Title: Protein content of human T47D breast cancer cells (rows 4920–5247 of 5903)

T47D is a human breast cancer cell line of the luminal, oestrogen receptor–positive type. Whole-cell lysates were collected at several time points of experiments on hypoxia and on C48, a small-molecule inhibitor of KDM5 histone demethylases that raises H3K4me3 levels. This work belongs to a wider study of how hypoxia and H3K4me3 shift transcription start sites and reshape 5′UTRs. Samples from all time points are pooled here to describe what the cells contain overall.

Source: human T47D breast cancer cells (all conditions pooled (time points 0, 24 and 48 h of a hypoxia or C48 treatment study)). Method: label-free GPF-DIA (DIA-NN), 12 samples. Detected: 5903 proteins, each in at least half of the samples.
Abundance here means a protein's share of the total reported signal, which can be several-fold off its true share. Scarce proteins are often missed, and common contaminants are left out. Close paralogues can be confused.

R3HCC1 (R3H and coiled-coil domain-containing protein 1): 12 ppm; ATP9A (Probable phospholipid-transporting ATPase IIA): 12 ppm; PPP1R18 (Phostensin): 12 ppm; NAXD (ATP-dependent (S)-NAD(P)H-hydrate dehydratase): 12 ppm; TBC1D13 (TBC1 domain family member 13): 12 ppm; ACBD7 (Acyl-CoA-binding domain-containing protein 7): 12 ppm; RBM6 (RNA-binding protein 6): 12 ppm, seen in 11 of 12; AUH (Methylglutaconyl-CoA hydratase, mitochondrial): 12 ppm; RAB30 (Ras-related protein Rab-30): 12 ppm; CTTNBP2NL (CTTNBP2 N-terminal-like protein): 12 ppm, seen in 9 of 12.
DDX51 (ATP-dependent RNA helicase DDX51): 12 ppm; ACTR5 (Actin-related protein 5): 12 ppm; NKRF (NF-kappa-B-repressing factor): 12 ppm; FAS (Tumor necrosis factor receptor superfamily member 6): 12 ppm; MTFP1 (Mitochondrial fission process protein 1): 12 ppm; ARL2BP (ADP-ribosylation factor-like protein 2-binding protein): 12 ppm, seen in 10 of 12; SEC61A2 (Protein transport protein Sec61 subunit alpha isoform 2): 12 ppm, seen in 9 of 12; SCAP (Sterol regulatory element-binding protein cleavage-activating protein): 12 ppm; SLC67A1 (Solute carrier family 67 member A1): 12 ppm, seen in 11 of 12; PRKAB2 (5'-AMP-activated protein kinase subunit beta-2): 12 ppm.
PTPN2 (Tyrosine-protein phosphatase non-receptor type 2): 12 ppm; CIC (Protein capicua homolog): 12 ppm; GMEB2 (Glucocorticoid modulatory element-binding protein 2): 12 ppm, seen in 10 of 12; ZMYM4 (Zinc finger MYM-type protein 4): 12 ppm, seen in 11 of 12; AUTS2 (Autism susceptibility gene 2 protein): 12 ppm; RNF126 (E3 ubiquitin-protein ligase RNF126): 12 ppm; FBXO21 (F-box only protein 21): 12 ppm; C2orf76 (UPF0538 protein C2orf76): 12 ppm; TAMM41 (Phosphatidate cytidylyltransferase, mitochondrial): 12 ppm; SRFBP1 (Serum response factor-binding protein 1): 12 ppm.
LRRC8A (Volume-regulated anion channel subunit LRRC8A): 12 ppm; TCTN3 (Tectonic-3): 12 ppm; LAMA5 (Laminin subunit alpha-5): 12 ppm; TACC2 (Transforming acidic coiled-coil-containing protein 2): 12 ppm, seen in 11 of 12; MAP2K4 (Dual specificity mitogen-activated protein kinase kinase 4): 12 ppm; ZYG11B (Protein zyg-11 homolog B): 12 ppm, seen in 11 of 12; NF2 (Merlin): 12 ppm; SLC4A2 (Anion exchange protein 2): 12 ppm; TMEM184A (Transmembrane protein 184A): 12 ppm; SDR39U1 (Epimerase family protein SDR39U1): 12 ppm.
OGFOD2 (2-oxoglutarate and iron-dependent oxygenase domain-containing protein 2): 12 ppm, seen in 6 of 12; PHKA1 (Phosphorylase b kinase regulatory subunit alpha, skeletal muscle isoform): 12 ppm, seen in 6 of 12; PLD2 (Phospholipase D2): 12 ppm; DIAPH3 (Protein diaphanous homolog 3): 12 ppm, seen in 11 of 12; PTPRA (Receptor-type tyrosine-protein phosphatase alpha): 12 ppm, seen in 11 of 12; POFUT2 (GDP-fucose protein O-fucosyltransferase 2): 12 ppm; DYRK1A (Dual specificity tyrosine-phosphorylation-regulated kinase 1A): 12 ppm, seen in 9 of 12; NIPA1 (Magnesium transporter NIPA1): 12 ppm; ASAP3 (Arf-GAP with SH3 domain, ANK repeat and PH domain-containing protein 3): 12 ppm; TGS1 (Trimethylguanosine synthase): 12 ppm.
EZH2 (Histone-lysine N-methyltransferase EZH2): 11 ppm; KIAA2013 (Uncharacterized protein KIAA2013): 11 ppm; ALG11 (GDP-Man:Man(3)GlcNAc(2)-PP-Dol alpha-1,2-mannosyltransferase): 11 ppm, seen in 10 of 12; DEF6 (Differentially expressed in FDCP 6 homolog): 11 ppm; IGF2BP2 (Insulin-like growth factor 2 mRNA-binding protein 2): 11 ppm; ANO6 (Anoctamin-6): 11 ppm, seen in 11 of 12; METAP2 (Methionine aminopeptidase 2): 11 ppm; TAF10 (Transcription initiation factor TFIID subunit 10): 11 ppm; WRAP53 (Telomerase Cajal body protein 1): 11 ppm; SLC29A2 (Equilibrative nucleoside transporter 2): 11 ppm.
SCAI (Protein SCAI): 11 ppm; MKNK1 (MAP kinase-interacting serine/threonine-protein kinase 1): 11 ppm; AFTPH (Aftiphilin): 11 ppm; CLK3 (Dual specificity protein kinase CLK3): 11 ppm, seen in 10 of 12; APOL2 (Apolipoprotein L2): 11 ppm; ARHGEF10L (Rho guanine nucleotide exchange factor 10-like protein): 11 ppm; GFM2 (Ribosome-releasing factor 2, mitochondrial): 11 ppm; NUDT15 (Nucleotide triphosphate diphosphatase NUDT15): 11 ppm, seen in 10 of 12; TIPIN (TIMELESS-interacting protein): 11 ppm, seen in 10 of 12; CEP170B (Centrosomal protein of 170 kDa protein B): 11 ppm.
PCBP4 (Poly(rC)-binding protein 4): 11 ppm; NMT2 (Glycylpeptide N-tetradecanoyltransferase 2): 11 ppm; STK4 (Serine/threonine-protein kinase 4): 11 ppm; C18orf32 (UPF0729 protein C18orf32): 11 ppm; MKLN1 (Muskelin): 11 ppm, seen in 11 of 12; LMBR1 (Limb region 1 protein homolog): 11 ppm; KANK2 (KN motif and ankyrin repeat domain-containing protein 2): 11 ppm; BRWD1 (Bromodomain and WD repeat-containing protein 1): 11 ppm; STXBP4 (Syntaxin-binding protein 4): 11 ppm; GEMIN2 (Gem-associated protein 2): 11 ppm, seen in 8 of 12.
PDK2 ([Pyruvate dehydrogenase (acetyl-transferring)] kinase isozyme 2, mitochondrial): 11 ppm; HAUS8 (HAUS augmin-like complex subunit 8): 11 ppm; EEIG1 (Early estrogen-induced gene 1 protein): 11 ppm; LRRC8E (Volume-regulated anion channel subunit LRRC8E): 11 ppm; WDR13 (WD repeat-containing protein 13): 11 ppm, seen in 10 of 12; SMARCD1 (SWI/SNF-related matrix-associated actin-dependent regulator of chromatin subfamily D member 1): 11 ppm, seen in 11 of 12; CDC45 (Cell division control protein 45 homolog): 11 ppm, seen in 11 of 12; SIDT2 (SID1 transmembrane family member 2): 11 ppm; ZNF512 (Zinc finger protein 512): 11 ppm, seen in 9 of 12; PRAME (Melanoma antigen preferentially expressed in tumors): 11 ppm.
OSBPL3 (Oxysterol-binding protein-related protein 3): 11 ppm; SETX (Probable helicase senataxin): 11 ppm; PNISR (Arginine/serine-rich protein PNISR): 11 ppm; EIF4ENIF1 (Eukaryotic translation initiation factor 4E transporter): 11 ppm; RAD51C (DNA repair protein RAD51 homolog 3): 11 ppm, seen in 11 of 12; ZFYVE26 (Zinc finger FYVE domain-containing protein 26): 11 ppm, seen in 11 of 12; CEP250 (Centrosome-associated protein CEP250): 11 ppm, seen in 11 of 12; IFT140 (Intraflagellar transport protein 140 homolog): 11 ppm, seen in 10 of 12; PRR36 (Proline-rich protein 36): 11 ppm; CEP170 (Centrosomal protein of 170 kDa): 11 ppm.
ZNF512B (Zinc finger protein 512B): 11 ppm; CUSTOS (Protein CUSTOS): 11 ppm; RWDD2B (RWD domain-containing protein 2B): 11 ppm; TRAPPC11 (Trafficking protein particle complex subunit 11): 11 ppm; LDB1 (LIM domain-binding protein 1): 11 ppm; ATG9A (Autophagy-related protein 9A): 11 ppm; AKAP9 (A-kinase anchor protein 9): 11 ppm, seen in 11 of 12; SNX9 (Sorting nexin-9): 11 ppm; MTARC1 (Mitochondrial amidoxime-reducing component 1): 11 ppm; RAI1 (Retinoic acid-induced protein 1): 11 ppm.
SPTLC3 (Serine palmitoyltransferase 3): 11 ppm, seen in 10 of 12; WBP4 (WW domain-binding protein 4): 11 ppm; TNRC6A (Trinucleotide repeat-containing gene 6A protein): 11 ppm; ERO1B (ERO1-like protein beta): 11 ppm; FMN1 (Formin-1): 11 ppm; WDR76 (WD repeat-containing protein 76): 11 ppm; RAB12 (Ras-related protein Rab-12): 11 ppm; FBXW2 (F-box/WD repeat-containing protein 2): 11 ppm, seen in 11 of 12; IFT74 (Intraflagellar transport protein 74 homolog): 11 ppm; STYX (Serine/threonine/tyrosine-interacting protein): 11 ppm.
PSMB9 (Proteasome subunit beta type-9): 11 ppm, seen in 10 of 12; POLI (DNA polymerase iota): 11 ppm, seen in 11 of 12; APTX (Aprataxin): 11 ppm, seen in 11 of 12; MAF1 (Repressor of RNA polymerase III transcription MAF1 homolog): 11 ppm; SMTN (Smoothelin): 11 ppm; DDX59 (Probable ATP-dependent RNA helicase DDX59): 11 ppm; RGS10 (Regulator of G-protein signaling 10): 11 ppm; CUL9 (Cullin-9): 11 ppm; COBLL1 (Cordon-bleu protein-like 1): 11 ppm, seen in 11 of 12; C1orf50 (Uncharacterized protein C1orf50): 11 ppm.
CNPY4 (Protein canopy homolog 4): 11 ppm, seen in 11 of 12; UTP23 (rRNA-processing protein UTP23 homolog): 11 ppm, seen in 10 of 12; RIOK2 (Serine/threonine-protein kinase RIO2): 11 ppm, seen in 11 of 12; UBR3 (E3 ubiquitin-protein ligase UBR3): 11 ppm, seen in 11 of 12; APAF1 (Apoptotic protease-activating factor 1): 11 ppm, seen in 9 of 12; LAMP2 (Lysosome-associated membrane glycoprotein 2): 11 ppm; CYHR1 (Cysteine and histidine-rich protein 1): 11 ppm; WASF1 (Actin-binding protein WASF1): 11 ppm; FAIM (Fas apoptotic inhibitory molecule 1): 11 ppm; SMARCAL1 (SWI/SNF-related matrix-associated actin-dependent regulator of chromatin subfamily A-like protein 1): 11 ppm.
CYP4X1 (Cytochrome P450 4X1): 11 ppm; PDSS1 (All trans-polyprenyl-diphosphate synthase PDSS1): 11 ppm; MAP3K1 (Mitogen-activated protein kinase kinase kinase 1): 11 ppm; URI1 (Unconventional prefoldin RPB5 interactor 1): 11 ppm; MZT2B (Mitotic-spindle organizing protein 2B): 11 ppm, seen in 11 of 12; DNAJC14 (DnaJ homolog subfamily C member 14): 11 ppm, seen in 9 of 12; PHF14 (PHD finger protein 14): 11 ppm; DICER1 (Endoribonuclease Dicer): 11 ppm; COQ8B (Atypical kinase COQ8B, mitochondrial): 11 ppm; ADGRE5 (Adhesion G protein-coupled receptor E5): 11 ppm.
FAAH (Fatty-acid amide hydrolase 1): 11 ppm; EPN2 (Epsin-2): 11 ppm; VPS13D (Intermembrane lipid transfer protein VPS13D): 11 ppm; CISD3 (CDGSH iron-sulfur domain-containing protein 3, mitochondrial): 11 ppm, seen in 11 of 12; ABL1 (Tyrosine-protein kinase ABL1): 11 ppm; GRAMD2B (GRAM domain-containing protein 2B): 10 ppm; KCTD5 (BTB/POZ domain-containing protein KCTD5): 10 ppm, seen in 9 of 12; MACO1 (Macoilin): 10 ppm; DLG2 (Disks large homolog 2): 10 ppm, seen in 11 of 12; TAF12 (Transcription initiation factor TFIID subunit 12): 10 ppm.
NIBAN1 (Protein Niban 1): 10 ppm; SMUG1 (Single-strand selective monofunctional uracil DNA glycosylase): 10 ppm; ZNF316 (Zinc finger protein 316): 10 ppm; TBC1D10A (TBC1 domain family member 10A): 10 ppm; NUF2 (Kinetochore protein Nuf2): 10 ppm; PCNT (Pericentrin): 10 ppm; AGAP3 (Arf-GAP with GTPase, ANK repeat and PH domain-containing protein 3): 10 ppm, seen in 11 of 12; TRAPPC10 (Trafficking protein particle complex subunit 10): 10 ppm; RSBN1 (Lysine-specific demethylase 9): 10 ppm; IRAK4 (Interleukin-1 receptor-associated kinase 4): 10 ppm, seen in 9 of 12.
SYNJ1 (Synaptojanin-1): 10 ppm; UQCC4 (Ubiquinol-cytochrome c reductase complex assembly factor 4): 10 ppm; TSEN2 (tRNA-splicing endonuclease subunit Sen2): 10 ppm; BRAF (Serine/threonine-protein kinase B-raf): 10 ppm; MOB2 (MOB kinase activator 2): 10 ppm, seen in 11 of 12; ZNF768 (Zinc finger protein 768): 10 ppm, seen in 9 of 12; TYSND1 (Peroxisomal leader peptide-processing protease): 10 ppm; AP4E1 (AP-4 complex subunit epsilon-1): 10 ppm; CDC26 (Anaphase-promoting complex subunit CDC26): 10 ppm, seen in 9 of 12; CDC25C (M-phase inducer phosphatase 3): 10 ppm, seen in 10 of 12.
USP36 (Ubiquitin carboxyl-terminal hydrolase 36): 10 ppm, seen in 10 of 12; MTG2 (Mitochondrial ribosome-associated GTPase 2): 10 ppm; NCOA3 (Nuclear receptor coactivator 3): 10 ppm, seen in 11 of 12; ZNF609 (Zinc finger protein 609): 10 ppm, seen in 10 of 12; SLC38A10 (Solute carrier family 38 member 10): 10 ppm, seen in 11 of 12; OSBPL1A (Oxysterol-binding protein-related protein 1): 10 ppm, seen in 11 of 12; EXOC6B (Exocyst complex component 6B): 10 ppm; KMT2C (Histone-lysine N-methyltransferase 2C): 10 ppm; NUP42 (Nucleoporin NUP42): 10 ppm; SAMD1 (Sterile alpha motif domain-containing protein 1): 10 ppm, seen in 10 of 12.
ALG6 (Dolichyl pyrophosphate Man9GlcNAc2 alpha-1,3-glucosyltransferase): 10 ppm; C4orf33 (UPF0462 protein C4orf33): 10 ppm, seen in 11 of 12; MLKL (Mixed lineage kinase domain-like protein): 10 ppm; SAP130 (Histone deacetylase complex subunit SAP130): 10 ppm, seen in 10 of 12; TMEM237 (Transmembrane protein 237): 10 ppm; NRBF2 (Nuclear receptor-binding factor 2): 10 ppm, seen in 6 of 12; P2RX4 (P2X purinoceptor 4): 10 ppm, seen in 11 of 12; ARHGAP31 (Rho GTPase-activating protein 31): 10 ppm, seen in 11 of 12; TBPL1 (TATA box-binding protein-like 1): 10 ppm, seen in 11 of 12; GSTCD (Glutathione S-transferase C-terminal domain-containing protein): 10 ppm.
NCS1 (Neuronal calcium sensor 1): 10 ppm, seen in 10 of 12; PIK3R2 (Phosphatidylinositol 3-kinase regulatory subunit beta): 10 ppm, seen in 10 of 12; NOMO3/NOMO2 (BOS complex subunit NOMO3): 10 ppm; BOD1L1 (Biorientation of chromosomes in cell division protein 1-like 1): 10 ppm; QPCTL (Glutaminyl-peptide cyclotransferase-like protein): 10 ppm; LIG4 (DNA ligase 4): 10 ppm, seen in 9 of 12; ZFC3H1 (Zinc finger C3H1 domain-containing protein): 10 ppm; PICK1 (PRKCA-binding protein): 10 ppm; TSPY2/TSPY3/TSPY4/… (Testis-specific Y-encoded protein 2): 10 ppm; PTPN6 (Tyrosine-protein phosphatase non-receptor type 6): 10 ppm.
XYLB (Xylulose kinase): 10 ppm, seen in 10 of 12; YPEL5 (Protein yippee-like 5): 10 ppm; FAM168A (Protein FAM168A): 10 ppm, seen in 8 of 12; POLG (DNA polymerase subunit gamma-1): 10 ppm, seen in 11 of 12; TMUB1 (Transmembrane and ubiquitin-like domain-containing protein 1): 10 ppm, seen in 9 of 12; BARD1 (BRCA1-associated RING domain protein 1): 10 ppm; KBTBD4 (Kelch repeat and BTB domain-containing protein 4): 10 ppm, seen in 11 of 12; IFI35 (Interferon-induced 35 kDa protein): 10 ppm, seen in 11 of 12; C3orf38 (Uncharacterized protein C3orf38): 10 ppm; TFCP2 (Alpha-globin transcription factor CP2): 10 ppm, seen in 11 of 12.
VPS13B (Intermembrane lipid transfer protein VPS13B): 10 ppm, seen in 11 of 12; SPATS2L (SPATS2-like protein): 10 ppm; DHX40 (Probable ATP-dependent RNA helicase DHX40): 9.9 ppm; OSGEPL1 (tRNA N6-adenosine threonylcarbamoyltransferase, mitochondrial): 9.9 ppm; AKAP10 (A-kinase anchor protein 10, mitochondrial): 9.9 ppm; FAM3A (Protein FAM3A): 9.9 ppm, seen in 11 of 12; SLC12A9 (Solute carrier family 12 member 9): 9.9 ppm, seen in 11 of 12; ANKRD52 (Serine/threonine-protein phosphatase 6 regulatory ankyrin repeat subunit C): 9.9 ppm, seen in 11 of 12; WWC1 (Protein KIBRA): 9.9 ppm; RPIA (Ribose-5-phosphate isomerase): 9.9 ppm.
RBM19 (Probable RNA-binding protein 19): 9.8 ppm; HSPA2 (Heat shock-related 70 kDa protein 2): 9.8 ppm, seen in 9 of 12; QSER1 (Glutamine and serine-rich protein 1): 9.8 ppm; ADCK1 (AarF domain-containing protein kinase 1): 9.8 ppm; ALKBH3 (Alpha-ketoglutarate-dependent dioxygenase alkB homolog 3): 9.8 ppm, seen in 11 of 12; APPL2 (DCC-interacting protein 13-beta): 9.8 ppm; MSRA (Mitochondrial peptide methionine sulfoxide reductase): 9.8 ppm; SBF1 (Myotubularin-related protein 5): 9.8 ppm, seen in 11 of 12; CRYBG2 (Beta/gamma crystallin domain-containing protein 2): 9.8 ppm, seen in 11 of 12; NKAPD1 (Uncharacterized protein NKAPD1): 9.7 ppm, seen in 8 of 12.
PPP4R4 (Serine/threonine-protein phosphatase 4 regulatory subunit 4): 9.7 ppm; SETD1A (Histone-lysine N-methyltransferase SETD1A): 9.7 ppm; ZFP36L2 (mRNA decay activator protein ZFP36L2): 9.7 ppm, seen in 10 of 12; HSD3B7 (3 beta-hydroxysteroid dehydrogenase type 7): 9.7 ppm, seen in 10 of 12; EAF1 (ELL-associated factor 1): 9.7 ppm, seen in 8 of 12; ACTR6 (Actin-related protein 6): 9.7 ppm; CAMSAP2 (Calmodulin-regulated spectrin-associated protein 2): 9.7 ppm; VAMP4 (Vesicle-associated membrane protein 4): 9.7 ppm, seen in 11 of 12; DCAF5 (DDB1- and CUL4-associated factor 5): 9.7 ppm; FBXO4 (F-box only protein 4): 9.7 ppm.
PEX13 (Peroxisomal membrane protein PEX13): 9.6 ppm; RFX1 (MHC class II regulatory factor RFX1): 9.6 ppm; PLA2G4A (Cytosolic phospholipase A2): 9.6 ppm; WDR59 (GATOR2 complex protein WDR59): 9.6 ppm, seen in 11 of 12; MED30 (Mediator of RNA polymerase II transcription subunit 30): 9.6 ppm, seen in 11 of 12; PAIP2B (Polyadenylate-binding protein-interacting protein 2B): 9.6 ppm, seen in 10 of 12; RTCA (RNA 3'-terminal phosphate cyclase): 9.6 ppm, seen in 11 of 12; CHCHD6 (MICOS complex subunit MIC25): 9.5 ppm; KLRG2 (Killer cell lectin-like receptor subfamily G member 2): 9.5 ppm; DNALI1 (Axonemal dynein light intermediate polypeptide 1): 9.5 ppm.
SDC4 (Syndecan-4): 9.5 ppm; ESPL1 (Separin): 9.5 ppm; RAB27B (Ras-related protein Rab-27B): 9.4 ppm; NSMAF (Protein FAN): 9.4 ppm; GGT7 (Glutathione hydrolase 7): 9.4 ppm, seen in 11 of 12; SLC66A3 (Solute carrier family 66 member 3): 9.4 ppm, seen in 9 of 12; DCP2 (m7GpppN-mRNA hydrolase): 9.4 ppm; GPN2 (GPN-loop GTPase 2): 9.4 ppm, seen in 11 of 12; BACC1 (BPTF-associated chromatin complex component 1): 9.4 ppm, seen in 10 of 12; FBRS (Probable fibrosin-1): 9.4 ppm, seen in 11 of 12.
SPATA20 (Spermatogenesis-associated protein 20): 9.4 ppm; GRB7 (Growth factor receptor-bound protein 7): 9.4 ppm; KLHL13 (Kelch-like protein 13): 9.4 ppm; LRCH3 (DISP complex protein LRCH3): 9.4 ppm; PTPN3 (Tyrosine-protein phosphatase non-receptor type 3): 9.4 ppm; NFXL1 (NF-X1-type zinc finger protein NFXL1): 9.3 ppm, seen in 7 of 12; KDF1 (Keratinocyte differentiation factor 1): 9.3 ppm; C2orf69 (Mitochondrial protein C2orf69): 9.3 ppm, seen in 11 of 12; PPFIA3 (Liprin-alpha-3): 9.3 ppm; GOLT1B (Vesicle transport protein GOT1B): 9.3 ppm.
CEP44 (Centrosomal protein of 44 kDa): 9.3 ppm; TXNL4B (Thioredoxin-like protein 4B): 9.3 ppm; UNC13B (Protein unc-13 homolog B): 9.3 ppm; ZSWIM8 (Zinc finger SWIM domain-containing protein 8): 9.3 ppm, seen in 11 of 12; WDR45B (WD repeat domain phosphoinositide-interacting protein 3): 9.3 ppm, seen in 11 of 12; GPATCH11 (G patch domain-containing protein 11): 9.3 ppm, seen in 11 of 12; MTG1 (Mitochondrial ribosome-associated GTPase 1): 9.2 ppm; RASAL2 (Ras GTPase-activating protein nGAP): 9.2 ppm, seen in 11 of 12; AVEN (Cell death regulator Aven): 9.2 ppm; MDP1 (Magnesium-dependent phosphatase 1): 9.2 ppm.
MED22 (Mediator of RNA polymerase II transcription subunit 22): 9.2 ppm, seen in 8 of 12; CENATAC (Centrosomal AT-AC splicing factor): 9.2 ppm; STX19 (Syntaxin-19): 9.2 ppm, seen in 8 of 12; SAPCD2 (Suppressor APC domain-containing protein 2): 9.2 ppm; HLA-A (HLA class I histocompatibility antigen, A alpha chain): 9.2 ppm, seen in 11 of 12; GALNT4 (Polypeptide N-acetylgalactosaminyltransferase 4): 9.2 ppm, seen in 10 of 12; GTF2H2/GTF2H2C (General transcription factor IIH subunit 2): 9.2 ppm; TEX2 (Testis-expressed protein 2): 9.2 ppm; PJA2 (E3 ubiquitin-protein ligase Praja-2): 9.1 ppm; PABPC3 (Polyadenylate-binding protein 3): 9.1 ppm, seen in 6 of 12.
ALG13 (UDP-N-acetylglucosamine transferase subunit ALG13): 9.1 ppm; SMAD4 (Mothers against decapentaplegic homolog 4): 9.1 ppm, seen in 10 of 12; STAT6 (Signal transducer and activator of transcription 6): 9.1 ppm; MADD (MAP kinase-activating death domain protein): 9.1 ppm; NAGA (Alpha-N-acetylgalactosaminidase): 9.1 ppm, seen in 11 of 12; ARL14EP (ARL14 effector protein): 9.1 ppm, seen in 10 of 12; CASP2 (Caspase-2): 9.1 ppm, seen in 10 of 12; RLIG1 (RNA ligase 1): 9.1 ppm, seen in 10 of 12; TOMM40L (Mitochondrial import receptor subunit TOM40B): 9.1 ppm, seen in 9 of 12; MAGI3 (Membrane-associated guanylate kinase, WW and PDZ domain-containing protein 3): 9.1 ppm, seen in 8 of 12.
IKBIP (Inhibitor of nuclear factor kappa-B kinase-interacting protein): 9.1 ppm; BRCA1 (Breast cancer type 1 susceptibility protein): 9.1 ppm; GCC2 (GRIP and coiled-coil domain-containing protein 2): 9 ppm, seen in 11 of 12; ARFGEF3 (Brefeldin A-inhibited guanine nucleotide-exchange protein 3): 9 ppm; RAB17 (Ras-related protein Rab-17): 9 ppm; TTK (Dual specificity protein kinase TTK): 9 ppm; STK11IP (Serine/threonine-protein kinase 11-interacting protein): 9 ppm; KIF1B (Kinesin-like protein KIF1B): 9 ppm, seen in 11 of 12; EXTL2 (Exostosin-like 2): 8.9 ppm, seen in 10 of 12; MON1B (Vacuolar fusion protein MON1 homolog B): 8.9 ppm, seen in 11 of 12.
NRBP2 (Nuclear receptor-binding protein 2): 8.9 ppm; NXT1 (NTF2-related export protein 1): 8.9 ppm, seen in 7 of 12; ZNF787 (Zinc finger protein 787): 8.9 ppm; UBE2J2 (Ubiquitin-conjugating enzyme E2 J2): 8.9 ppm; EMSY (BRCA2-interacting transcriptional repressor EMSY): 8.9 ppm; MAN1A2 (Mannosyl-oligosaccharide 1,2-alpha-mannosidase IB): 8.9 ppm, seen in 10 of 12; TTPAL (Alpha-tocopherol transfer protein-like): 8.9 ppm; MB (Myoglobin): 8.9 ppm.